**Sus scrofa MRPL11, Large ribosomal subunit protein uL11m**

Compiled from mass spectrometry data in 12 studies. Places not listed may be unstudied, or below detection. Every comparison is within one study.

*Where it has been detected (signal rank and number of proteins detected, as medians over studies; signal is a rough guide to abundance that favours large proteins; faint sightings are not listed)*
* granulosa cells | #1000 of 3100 (1 study)
* left ventricle | #1300 of 5000 (1 study)
* right ventricle | #1500 of 5000 (1 study)
* pancreatic ductal organoids | #2100 of 8300 (1 study)
* left atrium | #1800 of 5200 (1 study)
* right atrium | #1900 of 5200 (1 study)
* heart | #1300 of 2400 (1 study)
* anterior pituitary cells | #2300 of 6400 (1 study)
* heart left ventricle | #1900 of 3500 (1 study)
* liver | #2400 of 5600 (1 study)
* cecum | #2300 of 3500 (1 study)
* pancreas | #3300 of 6500 (2 studies, 2700 to 3800)
* caudate nucleus | #3300 of 5100 (1 study)
* longissimus dorsi muscle | #3300 of 5100 (1 study)

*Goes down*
* 6 months vs 0 months old, small-body Lijiang pigs [longissimus dorsi muscle of small-body Lijiang pigs]: 2.6-fold (n=3)